== Pseudomonas aeruginosa Type II secretion system protein F (xcpS) ==

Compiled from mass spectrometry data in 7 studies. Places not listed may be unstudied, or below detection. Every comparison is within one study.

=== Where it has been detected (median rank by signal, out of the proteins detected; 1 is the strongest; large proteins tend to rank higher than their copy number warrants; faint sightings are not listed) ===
* pellicle biofilm; no. 790 of 1800 (1 study)
* cultured cells; no. 1600 of 3900 (5 studies, 840 to 2600)
* cultured cells (Pseudomonas aeruginosa with Pseudomonas phage WCHPA-P1); no. 1500 of 3400 (1 study)